Title: NUCB2 (Nucleobindin-2), Homo sapiens (entries 1 to 273 of 1092)

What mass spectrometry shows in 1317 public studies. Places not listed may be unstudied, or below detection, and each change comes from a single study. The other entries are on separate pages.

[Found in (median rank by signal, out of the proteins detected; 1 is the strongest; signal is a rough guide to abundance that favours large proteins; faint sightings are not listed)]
- decidua  #50 of 1900 (1 study)
- carotid artery  #78 of 2200 (1 study)
- tear fluid  #86 of 2100 (8 studies, middle half 67 to 160)
- semen  #68 of 1300 (2 studies, 41 to 96)
- tear fluid and conjunctival cells  #65 of 1100 (1 study)
- seminal plasma  #25 of 140 (1 study)
- breast milk  #45 of 460 (1 study)
- buccal epithelial cells  #50 of 440 (1 study)
- TT cells  #220 of 8100 (1 study)
- mammary xenograft tumor (Homo sapiens with Mus musculus)  #230 of 8100 (1 study)
- gingival epithelial cells  #120 of 1100 (1 study)
- ML-2 cells  #320 of 5800 (1 study)
- sweat  #130 of 920 (2 studies, 120 to 130)
- ocular surface  #170 of 1600 (1 study)
- sputum  #160 of 1400 (4 studies, 99 to 930)
- articular chondrocytes  #290 of 4000 (2 studies, 190 to 380)
- MRC-5 cells (Homo sapiens with Simian adenovirus Y25 with Severe acute respiratory syndrome coronavirus 2)  #370 of 5900 (1 study)
- HFFF2 cells  #390 of 6700 (1 study)
- choroid plexus organoids  #390 of 6300 (1 study)
- exocrine pancreas  #380 of 5800 (2 studies, 250 to 520)
- chorionic villi  #210 of 1500 (1 study)
- LNCaP AI cells  #450 of 6700 (1 study)
- saliva  #130 of 540 (15 studies, middle half 110 to 140)
- cancer-associated fibroblasts  #470 of 6700 (2 studies, 190 to 750)
- pancreatic islets  #400 of 4700 (3 studies, 120 to 590)
- cancer cell lines  #490 of 6900 (2 studies, 300 to 680)
- pancreas  #350 of 3600 (6 studies, 240 to 1700)
- prostate tumor orthograft (Homo sapiens with Mus musculus)  #340 of 3000 (1 study)
- bone marrow plasma cells  #430 of 4900 (2 studies, 320 to 550)
- cortex-derived Silk-Ovarioids  #150 of 580 (1 study)
- COR-L24 cells  #590 of 8500 (1 study)
- dentin  #70 of 120 (1 study)
- Mono-Mac-6 cells  #500 of 6000 (1 study)
- synovial fibroblasts  #420 of 4100 (2 studies, 140 to 700)
- bone marrow mesenchymal stromal cells  #470 of 4800 (2 studies, 450 to 490)
- nasal secretions  #250 of 1400 (1 study)
- mesangial cells  #560 of 6800 (1 study)
- pancreatic β-like cell spheroids  #330 of 2400 (1 study)
- TEX cells  #560 of 6800 (1 study)
- THP-1 cells (Homo sapiens with Semliki Forest virus)  #480 of 4900 (1 study)
- N/TERT-1 keratinocytes  #570 of 6900 (1 study)
- peripheral blood leukocytes  #440 of 4100 (1 study)
- endothelial colony forming cells  #670 of 8300 (1 study)
- lung endothelial cells  #690 of 8500 (1 study)
- stem cell-derived islets  #510 of 4700 (1 study)
- kidney endothelial cells  #690 of 8500 (1 study)
- cardiac endothelial cells  #680 of 8400 (1 study)
- HFFF2 cells (Homo sapiens with Human betaherpesvirus 5)  #620 of 6800 (1 study)
- hepatic stellate cells  #600 of 6400 (1 study)
- U1 cells (Homo sapiens with Human immunodeficiency virus 1)  #600 of 6400 (1 study)
- medulla-derived Silk-Ovarioids  #180 of 580 (1 study)
- SGBS preadipocytes  #390 of 2600 (1 study)
- blood outgrowth endothelial cells  #700 of 8300 (1 study)
- HFFF-TERT fibroblasts  #630 of 6900 (2 studies, 560 to 700)
- fibroblasts (Homo sapiens with Murine respirovirus)  #660 of 7300 (1 study)
- dermal fibroblasts  #550 of 5000 (9 studies, middle half 470 to 840)
- aortic endothelial cells  #610 of 6100 (2 studies, 580 to 640)
- HFFF-TERT fibroblasts (Homo sapiens with human cytomegalovirus)  #590 of 5800 (1 study)
- air-liquid interface bronchial epithelial cultures (Homo sapiens with Rhinovirus C)  #340 of 1900 (1 study)
- SU.86.86 cells  #710 of 7900 (1 study)
- cartilage chondrocytes  #440 of 3100 (1 study)
- iPSC-derived astrocytes (Homo sapiens with JC polyomavirus)  #700 of 7600 (1 study)
- low-density neutrophils  #460 of 3200 (1 study)
- HFFF-TERT fibroblasts (Homo sapiens with Vaccinia virus)  #670 of 6900 (2 studies, 600 to 740)
- HSC-6 cells  #460 of 3200 (1 study)
- placenta  #320 of 1600 (3 studies, 280 to 880)
- OCI-AML2 cells  #610 of 5200 (2 studies, 590 to 620)
- coronary artery smooth muscle cells  #500 of 3600 (2 studies, 460 to 540)
- liver endothelial cells  #780 of 8400 (1 study)
- fibroblasts (Homo sapiens with Human betaherpesvirus 5)  #710 of 6900 (1 study)
- brain endothelial cells  #810 of 8500 (1 study)
- metastatic pancreatic ductal adenocarcinoma tumor  #730 of 7000 (1 study)
- OCI-AML3 cells  #580 of 4300 (3 studies, 440 to 810)
- HFF-1 cells (Homo sapiens with Human betaherpesvirus 5)  #630 of 5100 (1 study)
- leukemic stem/progenitor cells  #780 of 7800 (1 study)
- peripheral blood leukemia cells  #660 of 5600 (3 studies, 650 to 780)
- acute myeloid leukemia cells  #580 of 4300 (1 study)
- MM6 cells  #690 of 5900 (1 study)
- RC-K8 cells  #790 of 7800 (1 study)
- HMC3 cells  #820 of 8100 (2 studies, 380 to 1300)
- LN-229 cells  #300 of 1100 (1 study)
- HL-60 cells  #620 of 4600 (6 studies, 230 to 1900)
- MOLT-4 cells  #690 of 5600 (2 studies, 660 to 720)
- EOL-1 cells  #710 of 5900 (1 study)
- synovial membrane  #780 of 7000 (1 study)
- NB4 cells  #650 of 4900 (2 studies, 570 to 740)
- granulosa cells  #590 of 4000 (4 studies, 330 to 760)
- U-87 MG cells  #670 of 5200 (4 studies, 420 to 1300)
- KG-1 cells  #730 of 6000 (1 study)
- PLB-985 cells  #730 of 5900 (1 study)
- AC16 cells  #760 of 6500 (2 studies, 580 to 930)
- pancreatic neuroendocrine neoplasm  #800 of 7000 (1 study)
- peripheral blood mononuclear cells  #760 of 6300 (3 studies, 640 to 1100)
- T47D cells  #590 of 3800 (7 studies, 340 to 1800)
- H4 cells  #680 of 5100 (1 study)
- osteoblasts  #810 of 7100 (1 study)
- CD34+ bone marrow cells  #630 of 4100 (1 study)
- peripheral blood AML blasts  #730 of 5500 (1 study)
- ERα-CALUX cells  #670 of 4700 (1 study)
- AML cells  #750 of 5800 (4 studies, 490 to 910)
- KG-1a cells  #760 of 6000 (1 study)
- LGG275 astrocytoma cells  #720 of 5300 (1 study)
- HFFF-TERT fibroblasts (Homo sapiens with Human betaherpesvirus 5)  #830 of 7000 (2 studies)
- U937 cells  #730 of 5400 (6 studies, 410 to 1400)
- MV4-11 cells  #790 of 6300 (6 studies, 530 to 1900)
- cultured adipocytes  #780 of 6000 (1 study)
- meibomian gland carcinoma cells  #620 of 3800 (1 study)
- pelvis bone marrow  #750 of 5500 (1 study)
- HFF-1 cells (Homo sapiens with Monkeypox virus)  #560 of 3000 (1 study)
- paraganglioma  #600 of 3500 (1 study)
- ARPE-19 cells  #830 of 6600 (2 studies, 400 to 1300)
- pericytes (Homo sapiens with Human immunodeficiency virus 1 with Severe acute respiratory syndrome coronavirus 2)  #830 of 6500 (1 study)
- THP-1 macrophages (Homo sapiens with Vaccinia virus)  #870 of 7200 (1 study)
- saliva (microbial community with Homo sapiens)  #360 of 1200 (2 studies, 210 to 520)
- AML blasts  #780 of 5800 (2 studies, 700 to 870)
- 1BR3-hTERT cells  #890 of 7400 (1 study)
- mesenchymal stem cells  #720 of 4800 (4 studies, 370 to 1200)
- Tig120 fibroblasts  #610 of 3500 (1 study)
- Kasumi-1 cells  #700 of 4500 (3 studies, 460 to 880)
- K029A cells  #830 of 6300 (1 study)
- SIG-M5 cells  #800 of 5800 (1 study)
- valve interstitial cells  #910 of 7600 (1 study)
- internal thoracic artery endothelial cells  #580 of 3000 (1 study)
- KBM-7 cells  #920 of 7500 (1 study)
- nasal epithelium ALI culture  #690 of 4300 (1 study)
- bronchoalveolar lavage fluid (Homo sapiens with Severe acute respiratory syndrome coronavirus 2)  #280 of 720 (1 study)
- OCI-AML5 cells  #810 of 5900 (1 study)
- honeycomb cyst airway  #630 of 3500 (1 study)
- upper respiratory tract swabs (Homo sapiens with Severe acute respiratory syndrome coronavirus 2)  #370 of 1200 (1 study)
- cholangiocytes  #920 of 7500 (1 study)
- ME-1 cells  #820 of 5800 (1 study)
- pericytes  #870 of 6500 (1 study)
- OMM2.5 cells  #630 of 3400 (1 study)
- SiHa cells (Homo sapiens with Human papillomavirus type 16)  #680 of 3900 (1 study)
- neurons  #830 of 5800 (1 study)
- cervical squamous cell carcinoma cells  #870 of 6300 (1 study)
- HCA2 fibroblasts  #490 of 2000 (1 study)
- cytotrophoblast progenitor cells  #600 of 2900 (1 study)
- hESC-derived organoids  #940 of 7200 (1 study)
- skull bone marrow  #730 of 4300 (1 study)
- BeWo b30 cells  #700 of 4000 (1 study)
- double-positive cells  #840 of 5800 (1 study)
- NCI-H660 cells  #1100 of 9500 (1 study)
- KYSE-270 cells  #1000 of 8300 (1 study)
- N/TERT keratinocytes  #770 of 4700 (1 study)
- coronary artery endothelial cells  #700 of 3900 (4 studies, 330 to 1100)
- THP-1 cells  #750 of 4400 (19 studies, middle half 440 to 1100)
- pericytes (Homo sapiens with Severe acute respiratory syndrome coronavirus 2)  #910 of 6500 (1 study)
- HBLAK cells  #560 of 2400 (1 study)
- testis  #700 of 3900 (2 studies, 490 to 920)
- T-ALL cells  #780 of 4800 (2 studies, 590 to 980)
- adrenal medulla  #560 of 2400 (1 study)
- metastatic tumor  #520 of 2100 (1 study)
- MCF7-TR cells  #410 of 1300 (1 study)
- sperm  #580 of 2600 (9 studies, middle half 300 to 660)
- iPSC-derived retinal pigment epithelium  #1000 of 7600 (1 study)
- liver spheroids  #700 of 3700 (2 studies, 530 to 860)
- SEM cells  #1000 of 8100 (1 study)
- HSMM-C3 cells  #740 of 4100 (1 study)
- adipose tissue mast cells  #630 of 3000 (1 study)
- bone marrow leukemic blasts  #540 of 2200 (1 study)
- SW1990 cells  #970 of 7000 (1 study)
- nasal epithelium ALI culture (Homo sapiens with Severe acute respiratory syndrome coronavirus 2)  #760 of 4300 (1 study)
- NCI-H1568 cells  #990 of 7200 (1 study)
- SNU-423 cells  #960 of 6600 (1 study)
- GAMG cells  #990 of 7000 (2 studies, 890 to 1100)
- proximal tubular epithelial cells  #950 of 6400 (1 study)
- PL-21 cells  #900 of 5700 (1 study)
- glioma stem cells  #1000 of 7000 (3 studies, 850 to 1100)
- BJ-5ta cells  #960 of 6400 (1 study)
- NCI-H929 cells  #1100 of 8500 (1 study)
- mobilized peripheral blood CD34+ cells  #1100 of 8300 (1 study)
- H441 cells  #1000 of 7600 (3 studies, 660 to 1200)
- dental pulp stem cells  #800 of 4400 (1 study)
- prostate cancer organoids  #1000 of 7100 (1 study)
- NALM-6 cells  #1100 of 8100 (1 study)
- liver sinusoidal endothelial cells  #1000 of 6800 (1 study)
- gingival fibroblasts (Homo sapiens with Human alphaherpesvirus 1)  #870 of 5200 (1 study)
- RPMI-8226 cells  #860 of 4900 (3 studies, 840 to 2100)
- vertebra bone marrow  #920 of 5400 (1 study)
- hTERT RPE-1 cells  #1100 of 7100 (3 studies, 780 to 1500)
- bronchoalveolar lavage fluid  #540 of 1800 (5 studies, 190 to 2600)
- craniopharyngioma  #750 of 3600 (1 study)
- PeTa cells  #770 of 3700 (1 study)
- MRC-5 cells  #760 of 3500 (3 studies, 340 to 1000)
- A549-hACE2 cells  #1000 of 6700 (1 study)
- HCT-15 cells  #980 of 5900 (2 studies, 260 to 1700)
- VCaP cells  #1000 of 6300 (2 studies, 850 to 1200)
- pancreatic cancer cell lines  #760 of 3500 (1 study)
- OCI cells  #690 of 2900 (1 study)
- MCF7 and T47D cells  #1100 of 7400 (1 study)
- fibroblasts (Homo sapiens with human cytomegalovirus)  #1000 of 6600 (1 study)
- dermal lymphatic endothelial cells  #880 of 4600 (1 study)
- prostate cancer cells  #1100 of 7100 (3 studies, 550 to 1400)
- BT40 cells  #880 of 4600 (1 study)
- HUVEC  #1000 of 6000 (7 studies, 680 to 3300)
- 451Lu cells  #820 of 4000 (1 study)
- KARPAS-45 cells  #750 of 3400 (1 study)
- renal proximal tubular epithelial cells  #1100 of 7500 (1 study)
- RS4;11 cells  #1000 of 5800 (1 study)
- LNCaP cells  #930 of 5000 (8 studies, middle half 540 to 1800)
- urothelial cells  #1100 of 7500 (1 study)
- KGN cells  #850 of 4100 (3 studies, 620 to 1500)
- blood serum  #490 of 1300 (1 study)
- A549-hACE2 cells (Homo sapiens with Severe acute respiratory syndrome coronavirus 2)  #1100 of 6700 (1 study)
- BT-20 cells  #1000 of 6000 (2 studies, 980 to 1100)
- nasal mucosa  #660 of 2400 (2 studies, 330 to 990)
- colorectal cancer organoids  #1100 of 6200 (3 studies, 680 to 1200)
- THP-1 macrophages  #760 of 3200 (11 studies, middle half 490 to 940)
- MKL-1 cells (Homo sapiens with Merkel cell polyomavirus)  #840 of 3900 (1 study)
- HEK293T cells (Homo sapiens with Severe acute respiratory syndrome coronavirus 2)  #980 of 5200 (1 study)
- outer foreskin  #330 of 600 (1 study)
- inner foreskin  #330 of 580 (1 study)
- testicular peritubular cells  #690 of 2600 (2 studies, 420 to 960)
- MOLT-16 cells  #800 of 3400 (1 study)
- skin-derived mast cells  #880 of 4100 (1 study)
- LS180 cells  #1400 of 11000 (1 study)
- P12-ICHIKAWA cells  #800 of 3300 (1 study)
- bronchial epithelial cells  #940 of 4600 (2 studies, 540 to 1300)
- fibroblasts  #1100 of 5700 (6 studies, 600 to 1400)
- renal proximal tubular epithelial cells (Homo sapiens with BK polyomavirus)  #1200 of 7500 (1 study)
- HPNE cells  #990 of 4900 (1 study)
- thymus  #780 of 3100 (1 study)
- Jurkat cells  #1100 of 5600 (19 studies, middle half 830 to 1500)
- iPSC-derived myoblasts  #1100 of 5700 (1 study)
- Huh7 cells (Homo sapiens with MERS coronavirus)  #1200 of 6900 (1 study)
- SET-2 cells  #1100 of 5900 (1 study)
- UT-7 cells  #1100 of 5900 (1 study)
- lung microvascular endothelial cells  #970 of 4600 (1 study)
- urothelial cells (Homo sapiens with BK polyomavirus)  #1200 of 7500 (1 study)
- A549 cells (Homo sapiens with Simian adenovirus Y25 with Severe acute respiratory syndrome coronavirus 2)  #1100 of 6400 (1 study)
- coronary artery  #430 of 880 (1 study)
- endometrial stromal cells  #520 of 1300 (1 study)
- prostate  #730 of 2500 (3 studies, 480 to 760)
- MDA-MB-415 cells  #930 of 4000 (1 study)
- right atrium  #1100 of 5200 (2 studies, 900 to 1200)
- trophectoderm stem cells  #800 of 3000 (1 study)
- RPE1 cells  #910 of 3800 (4 studies, 710 to 1500)
- OV231 cells  #1300 of 7200 (1 study)
- breast tumor  #1000 of 4600 (5 studies, 590 to 2100)
- SK-OV-3 cells  #930 of 3900 (5 studies, 640 to 2400)
- skin fibroblasts  #950 of 4100 (9 studies, middle half 730 to 1300)
- SeAx cells  #870 of 3500 (1 study)
- lentoid bodies  #1400 of 8700 (1 study)
- MIA PaCa-2 cells  #1100 of 5600 (10 studies, middle half 770 to 1700)
- skin mast cells  #810 of 2900 (1 study)
- SK-MEL-28 cells  #1300 of 7000 (2 studies, 920 to 1600)
- mitral valve  #820 of 3000 (1 study)
- AMO-1 cells  #950 of 3900 (2 studies, 880 to 1000)
- C-28/I2 cells  #930 of 3800 (1 study)
- Huh7 cells  #1300 of 6900 (13 studies, middle half 1200 to 2000)
- adipose-derived stem cells  #840 of 3100 (1 study)
- 1321N1 cells  #1600 of 11000 (1 study)
- EA.hy926 cells  #1400 of 7900 (2 studies, 1300 to 1400)
- A549 cells (Homo sapiens with Influenza A virus)  #1300 of 7100 (4 studies, 880 to 1900)
- Calu-3 cells  #1300 of 7400 (2 studies, 1100 to 1500)
- WM239A cells  #1300 of 7200 (1 study)
- CD34+ hematopoietic stem/progenitor cells  #1300 of 7000 (1 study)
- LPS141 cells  #1300 of 6600 (1 study)
- HGEK-16 gingival keratinocytes (Homo sapiens with Aggregatibacter actinomycetemcomitans)  #900 of 3300 (1 study)
- germinal vesicle oocytes  #1200 of 6000 (1 study)
- HFF-1 cells  #1100 of 4700 (4 studies, 510 to 2300)
- glioblastoma cells  #1300 of 6800 (4 studies, 1000 to 2200)
- 143B cells  #1100 of 4500 (1 study)
- CCRF-CEM cells  #950 of 3600 (1 study)
- SUP-T1 cells  #820 of 2700 (2 studies, 760 to 890)
- bone marrow  #980 of 3800 (2 studies, 870 to 1100)
- aqueous humor  #530 of 1100 (3 studies, 140 to 680)
- pancreatic tumor  #1100 of 5100 (4 studies, 920 to 1500)
- glioblastoma stem cells  #860 of 2900 (2 studies, 700 to 1000)
- HGEK-16 gingival keratinocytes (Homo sapiens with Aggregatibacter aphrophilus)  #920 of 3300 (1 study)
- pelvis  #1200 of 5400 (1 study)
- BT-549 cells  #1300 of 7000 (3 studies, 1100 to 1500)